Chlorocebus sabaeus CHMP5, Charged multivesicular body protein 5

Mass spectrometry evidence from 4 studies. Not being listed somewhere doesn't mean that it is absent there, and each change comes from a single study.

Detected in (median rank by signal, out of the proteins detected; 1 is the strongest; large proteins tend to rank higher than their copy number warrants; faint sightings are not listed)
- Vero E6 cells — no. 1100 of 5100 (2 studies, 1000 to 1100)
- Vero E6 cells (Chlorocebus sabaeus with Severe acute respiratory syndrome coronavirus 2) — no. 2000 of 4400 (3 studies, 970 to 2400)
- COS-7 cells — no. 5000 of 7900 (1 study)